Title: Proteins co-purifying with HA-PEAK3 from EGF-stimulated human MCF-10A breast epithelial cells

PEAK3 is a scaffolding pseudokinase related to PEAK1 and PEAK2 that recruits signalling adaptors downstream of tyrosine kinases. MCF-10A breast epithelial cells expressing HA-tagged PEAK3 or an empty vector were starved of EGF overnight. They were then stimulated with 50 ng/ml EGF for 5 minutes, and the anti-HA immunoprecipitates were compared. EGF activates its receptor tyrosine kinase and triggers rapid phosphotyrosine-dependent recruitment of adaptor proteins.

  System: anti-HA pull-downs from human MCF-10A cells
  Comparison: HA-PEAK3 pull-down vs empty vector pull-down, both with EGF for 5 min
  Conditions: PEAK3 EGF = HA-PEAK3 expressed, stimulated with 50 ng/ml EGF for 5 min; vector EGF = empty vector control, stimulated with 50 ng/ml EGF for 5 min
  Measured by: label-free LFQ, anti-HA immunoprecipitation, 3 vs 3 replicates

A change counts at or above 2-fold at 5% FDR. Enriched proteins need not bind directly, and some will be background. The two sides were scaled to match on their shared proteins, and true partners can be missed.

Of 583 proteins compared, 80 were enriched.

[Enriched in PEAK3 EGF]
YWHAH (14-3-3 protein eta): 83×, 3/3 agree; YWHAQ (14-3-3 protein theta): 59×, 3/3 agree; YWHAE (14-3-3 protein epsilon): 52×, 3/3 agree; YWHAB (14-3-3 protein beta/alpha): 52×, 3/3 agree; YWHAZ (14-3-3 protein zeta/delta): 42×, 3/3 agree; YWHAG (14-3-3 protein gamma): 36×, 3/3 agree; SFN (14-3-3 protein sigma): 28×, 3/3 agree; ATP2A2 (Sarcoplasmic/endoplasmic reticulum calcium ATPase 2): 13×, 3/3 agree; HSP90AA1 (Heat shock protein HSP 90-alpha): 11×, 3/3 agree; GCN1 (Stalled ribosome sensor GCN1): 11×, 3/3 agree; HSPD1 (60 kDa heat shock protein, mitochondrial): 9.5×, 3/3 agree; HSP90AB1 (Heat shock protein HSP 90-beta): 7.4×, 3/3 agree; ATP1A1 (Sodium/potassium-transporting ATPase subunit alpha-1): 6.3×, 3/3 agree; SLC16A1 (Monocarboxylate transporter 1): 4.2×, 3/3 agree; IQGAP1 (Ras GTPase-activating-like protein IQGAP1): 4.2×, 3/3 agree; SLC3A2 (Amino acid transporter heavy chain SLC3A2): 3.9×, 3/3 agree; SLC7A5 (Large neutral amino acids transporter small subunit 1): 3.4×, 3/3 agree; DNAJA1 (DnaJ homolog subfamily A member 1): 3.3×, 3/3 agree; ZNF185 (Zinc finger protein 185): 3×, 3/3 agree; ATP5F1B (ATP synthase F(1) complex subunit beta, mitochondrial): 2.9×, 3/3 agree; NT5E (5'-nucleotidase): 2.8×, 3/3 agree; ATP5F1A (ATP synthase F(1) complex subunit alpha, mitochondrial): 2.8×, 3/3 agree; FLNB (Filamin-B): 2.7×, 3/3 agree; CCT6A (T-complex protein 1 subunit zeta): 2.7×, 3/3 agree; CALD1 (Caldesmon): 2.7×, 3/3 agree; SSR4 (Translocon-associated protein subunit delta): 2.6×, 3/3 agree.
RPN2 (Dolichyl-diphosphooligosaccharide--protein glycosyltransferase subunit 2): 2.6×, 3/3 agree; SLC25A13 (Electrogenic aspartate/glutamate antiporter SLC25A13, mitochondrial): 2.5×, 3/3 agree; HSPH1 (Heat shock protein 105 kDa): 2.5×, 3/3 agree; DHCR7 (7-dehydrocholesterol reductase): 2.5×, 2/2 agree; CTNNA1 (Catenin alpha-1): 2.5×, 3/3 agree; TIMM50 (Mitochondrial import inner membrane translocase subunit TIM50): 2.4×, 2/2 agree; CSE1L (Exportin-2): 2.4×, 3/3 agree; DNAJA2 (DnaJ homolog subfamily A member 2): 2.4×, 3/3 agree; HSPA1B/HSPA1A (Heat shock 70 kDa protein 1B): 2.4×, 3/3 agree; INF2 (Inverted formin-2): 2.4×, 3/3 agree; CTNNB1 (Catenin beta-1): 2.3×, 3/3 agree; CAD (Multifunctional protein CAD): 2.3×, 3/3 agree; HSPA8 (Heat shock cognate 71 kDa protein): 2.2×, 3/3 agree; TUBA1C (Tubulin alpha-1C chain): 2.2×, 3/3 agree; PRKDC (DNA-dependent protein kinase catalytic subunit): 2.2×, 3/3 agree; FAR1 (Fatty acyl-CoA reductase 1): 2.2×, 3/3 agree; TUBB4B (Tubulin beta-4B chain): 2.1×, 3/3 agree; HSPA9 (Stress-70 protein, mitochondrial): 2.1×, 3/3 agree; LAD1 (Ladinin-1): 2.1×, 3/3 agree; ARHGEF2 (Rho guanine nucleotide exchange factor 2): 2×, 3/3 agree; RPN1 (Dolichyl-diphosphooligosaccharide--protein glycosyltransferase subunit 1): 2×, 3/3 agree; MYO18A (Unconventional myosin-XVIIIa): 2×, 3/3 agree; ITPR3 (Inositol 1,4,5-trisphosphate-gated calcium channel ITPR3): 2×, 3/3 agree.

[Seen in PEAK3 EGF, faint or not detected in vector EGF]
PEAK3 (Protein PEAK3): 3/3 replicates; ASAP1 (Arf-GAP with SH3 domain, ANK repeat and PH domain-containing protein 1): 3/3 replicates; ASAP2 (Arf-GAP with SH3 domain, ANK repeat and PH domain-containing protein 2): 3/3 replicates; SUGT1 (Protein SGT1 homolog): 3/3 replicates; FKBP5 (Peptidyl-prolyl cis-trans isomerase FKBP5): 3/3 replicates; CRK (Adapter molecule crk): 3/3 replicates; GRB2 (Growth factor receptor-bound protein 2): 3/3 replicates; CBL (E3 ubiquitin-protein ligase CBL): 3/3 replicates.
CACYBP (Calcyclin-binding protein): 3/3 replicates; CRKL (Crk-like protein): 3/3 replicates; PTK2B (Protein-tyrosine kinase 2-beta): 3/3 replicates; PEAK1 (Inactive tyrosine-protein kinase PEAK1): 3/3 replicates; RPS27L (Ribosomal protein eS27-like): 3/3 replicates; CAV2 (Caveolin-2): 3/3 replicates; ATP1B3 (Sodium/potassium-transporting ATPase subunit beta-3): 3/3 replicates; PRKD2 (Serine/threonine-protein kinase D2): 3/3 replicates.
MMTAG2 (Multiple myeloma tumor-associated protein 2): 3/3 replicates; XPOT (Exportin-T): 3/3 replicates; SCD (Stearoyl-CoA desaturase): 3/3 replicates; SPTLC1 (Serine palmitoyltransferase 1): 3/3 replicates; NDUFA5 (NADH dehydrogenase [ubiquinone] 1 alpha subcomplex subunit 5): 3/3 replicates; STIP1 (Stress-induced-phosphoprotein 1): 3/3 replicates; RUVBL2 (RuvB-like 2): 3/3 replicates; PHGDH (D-3-phosphoglycerate dehydrogenase): 3/3 replicates.
AIFM1 (Apoptosis-inducing factor 1, mitochondrial): 3/3 replicates; HAX1 (HCLS1-associated protein X-1): 3/3 replicates; LAMTOR3 (Ragulator complex protein LAMTOR3): 3/3 replicates; LTN1 (E3 ubiquitin-protein ligase listerin): 3/3 replicates; NOP53 (Ribosome biogenesis protein NOP53): 3/3 replicates; TRIP6 (Thyroid receptor-interacting protein 6): 3/3 replicates; PRKAR1A (cAMP-dependent protein kinase type I-alpha regulatory subunit): 3/3 replicates.

The 14-3-3 family dominates the enriched proteins. The ubiquitin ligase CBL, the adaptors GRB2, CRK and CRKL, the Arf GAPs ASAP1 and ASAP2, PYK2 (PTK2B) and PEAK1 were detected only with the PEAK3 bait. HSP90, HSP70 and the co-chaperones SUGT1 and FKBP5 probably reflect chaperone engagement of the overexpressed bait, not signalling partners.